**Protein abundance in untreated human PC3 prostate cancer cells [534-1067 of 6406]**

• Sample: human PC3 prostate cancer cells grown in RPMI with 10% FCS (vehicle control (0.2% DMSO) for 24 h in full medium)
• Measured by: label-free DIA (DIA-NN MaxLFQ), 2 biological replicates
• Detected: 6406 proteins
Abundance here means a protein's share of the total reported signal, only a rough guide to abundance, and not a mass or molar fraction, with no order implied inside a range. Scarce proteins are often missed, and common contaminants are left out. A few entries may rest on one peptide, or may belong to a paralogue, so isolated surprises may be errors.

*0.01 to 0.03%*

• A1BG
• AARS1
• ABCE1
• ABHD14B
• ABI2
• ACAA1
• ACADVL
• ACAT2
• ACO2
• ACOX1
• ACTL6A
• ACTR1A
• ACTR1B
• ACTR2
• ADGRE5
• ADH5
• ADRM1
• AGR2
• AHSA1
• AIFM1
• AIMP1
• AIMP2
• AIP
• AK3
• AK4
• ALCAM
• ALDH3A2
• ALDH7A1
• ALDH9A1
• ANXA3
• ANXA4
• AP2A1
• AP2B1
• AP2M1
• AP2S1
• APEH
• APMAP
• ARCN1
• ARFGAP1
• ARHGAP1
• ARHGEF12
• ARL8B
• ARPC1B
• ARPC2
• ARPC3
• ARPC5
• ATAD3A
• ATP1A1
• ATP1B3
• ATP2A2
• ATP5F1C
• ATP5F1D
• ATP5MF
• ATP6V1A
• ATP6V1C1
• ATP6V1E1
• ATXN10
• BAG2
• BAG3
• BAIAP2
• BAZ1A
• BCAS2
• BCCIP
• BCL2L1
• BLVRB
• BPNT1
• BPTF
• BTF3L4
• BZW2
• CAB39
• CAD
• CALM1/CALM2/CALM3
• CAND1
• CANX
• CAPG
• CAPN1
• CAPN2
• CAPZA2
• CARHSP1
• CBR3
• CCDC154
• CCDC47
• CCDC6
• CDC5L
• CDV3
• CELF1
• CEP290
• CHMP1B
• CHORDC1
• CIAPIN1
• CIRBP
• CISD2
• CLNS1A
• CLPP
• CLTA
• CNDP2
• CNN2
• COL6A1
• COL6A2
• COPA
• COPB1
• COPB2
• COPE
• COPG1
• COPS3
• COPS4
• COPZ1
• CORO1B
• COX6C
• CPNE1
• CPNE3
• CPSF6
• CRIP2
• CRTAP
• CRYZ
• CSDE1
• CSNK2B
• CSTB
• CSTF2
• CSTF2T
• CTNNB1
• CTNND1
• CTSA
• CTSB
• CTSZ
• CYB5R3
• CYRIB
• DAD1
• DAG1
• DBN1
• DBNL
• DDAH1
• DDAH2
• DDT
• DDX1
• DDX17
• DDX21
• DDX39A
• DDX6
• DFFA
• DIABLO
• DLAT
• DLST
• DNAH1
• DNAJA2
• DNAJB11
• DNM1L
• DNM2
• DPYSL2
• DPYSL3
• DR1
• DRAP1
• DSG3
• DSTN
• DYNC1I2
• DYNC1LI1
• DYNLL2
• EBNA1BP2
• ECHS1
• ECI2
• EEF1E1
• EFHD2
• EFTUD2
• EHD4
• EIF1AY/EIF1AX
• EIF3B
• EIF3D
• EIF3H
• EIF3I
• EIF3K
• EIF3L
• EIF4A3
• ENAH
• ENO2
• ENO3
• EPHX1
• EPS8L2
• ESD
• ESYT1
• ETFA
• FABP4
• FAF2
• FAM3C
• FARSA
• FARSB
• FBL
• FDPS
• FKBP10
• FKBP4
• FKBP9
• FTH1
• FUBP3
• FUNDC2
• FXR1
• GALNT2
• GARS1
• GART
• GBE1
• GCLM
• GCN1
• GDI1
• GGCT
• GLOD4
• GLS
• GMFB
• GMPS
• GNAI2
• GNB2
• GNPNAT1
• GNS
• GORASP2
• GOT1
• GPS1
• GPX8
• GRB2
• GRPEL1
• GRSF1
• GRWD1
• GSDMD
• GSN
• GSPT1
• GSPT2
• GSS
• GSTM2
• GTF2F2
• H1-0
• H2AC4/H2AC25
• H3-4
• HADHA
• HARS1
• HDLBP
• HEXB
• HGS
• HIBADH
• HM13
• HMGA1
• HMGB2
• HMGN1
• HNRNPC
• HP1BP3
• HSP90AB2P
• IDE
• IDH1
• IDH3A
• IFT122
• IGBP1
• IGF2BP2
• IMMT
• IMPA1
• IQGAP1
• ITPA
• KIF4A
• KLC1
• KMT2D
• KPNA1
• LACTB2
• LAMP1
• LAMP2
• LAP3
• LDHAL6B
• LMAN1
• LMNB2
• LMO7
• LONP1
• LRPAP1
• LSM8
• LYPLA2
• LZIC
• MACROH2A1
• MAGOH/MAGOHB
• MAP2K2
• MARS1
• MAT2B
• MBNL1
• MBOAT7
• MCM4
• MCM5
• MCM6
• MCM7
• METAP2
• MOB1B/MOB1A
• MPST
• MRI1
• MT-CO2
• MYG1
• MYL1
• NAA10
• NACA
• NAGK
• NAMPT
• NAPA
• NAPG
• NARS1
• NASP
• NCEH1
• NCL
• NDRG1
• NDRG3
• NDUFA4
• NDUFA5
• NDUFB6
• NDUFV2
• NFIC
• NFKB1
• NHERF1
• NIBAN2
• NMT1
• NQO1
• NUP153
• NUP50
• OAT
• OBSL1
• OCIAD1
• OXSR1
• PABPC4
• PAFAH1B1
• PBDC1
• PBK
• PCBD1
• PCNP
• PDHB
• PDXK
• PEX19
• PFDN2
• PFKM
• PFKP
• PFN2
• PGAM5
• PGK2
• PGRMC2
• PKP1
• PMVK
• PNP
• PODXL
• POLE3
• POLR1C
• POLR1G
• PON2
• PPA2
• PPID
• PPIE
• PPIF
• PPIL1
• PPP1CA
• PPP2CA
• PRKAR1A
• PRKAR2A
• PRKDC
• PRMT1
• PRMT5
• PRPF6
• PRPF8
• PRRC1
• PRRC2C
• PSAP
• PSAT1
• PSMB2
• PSMB5
• PSMD1
• PSMD11
• PSMD12
• PSMD13
• PSMD14
• PSMD4
• PSME3
• PSMG2
• PSPC1
• PUF60
• PURA
• PYGL
• QARS1
• RAB1A
• RAB35
• RAB6A
• RAD54B
• RAE1
• RANGAP1
• RARS1
• RBBP4
• RBBP7
• RBM14
• RBM4
• RBMS2
• RCC1
• RCN1
• RECQL
• REXO2
• RFC2
• RHOG
• RMDN1
• RPE
• RPL10
• RPL13
• RPL13A
• RPL18A
• RPL21
• RPL28
• RPL30
• RPL32
• RPL34
• RPL38
• RPL9
• RPN2
• RPRD1B
• RPS10
• RPS16
• RPS25
• RPS26
• RRM2
• RRP1
• RSU1
• RTCB
• RTN3
• RUVBL1
• RUVBL2
• S100A10
• S100A13
• S100A8
• SARNP
• SARS1
• SCO1
• SCP2
• SDF4
• SEC23A
• SEC31A
• SEC61B
• SEPTIN2
• SEPTIN7
• SERPINB5
• SERPINB6
• SERPING1
• SET
• SF1
• SF3A1
• SF3A3
• SF3B1
• SF3B3
• SGTA
• SH3BGRL3
• SH3GL1
• SKP1
• SLC23A3
• SLC25A22
• SLC25A24
• SLC25A6
• SLIRP
• SMAP2
• SMS
• SNRPB2
• SNRPD3
• SNW1
• SNX2
• SOD2
• SORD
• SPCS3
• SPR
• SPTAN1
• SQSTM1
• SRP54
• SRP68
• SRP72
• SRPRB
• SSBP1
• ST13
• STAT1
• STRAP
• STX12
• STX7
• SUCLG1
• SUMO1
• SYAP1
• SYNGR2
• SYNJ2BP
• TAPBP
• TARDBP
• TBCB
• TIA1
• TIAL1
• TIMM44
• TKTL2
• TMCO1
• TMED4
• TMEM230
• TMEM43
• TMOD3
• TNKS1BP1
• TPD52
• TPD52L2
• TPM1
• TRAPPC3
• TRIM25
• TRIR
• TSG101
• TSN
• TSPO
• TUBAL3
• TUBB2A
• TUBB4A
• TUBG1
• TWF1
• TWF2
• UBA6
• UBAP2L
• UBE2D2
• UBE2L3
• UBQLN2
• UFC1
• UFD1
• UGDH
• UPF1
• UQCRC2
• UQCRFS1
• UROD
• USP5
• VAMP8
• VAPB
• VARS1
• VASP
• VBP1
• VPS26A
• VPS33B
• VPS35
• VPS4B
• VTA1
• VTI1B
• WDR77
• XIRP1
• XPO1
• XRN2
• YAP1
• YARS1
• YTHDF3
• ZNF207
• ZNF324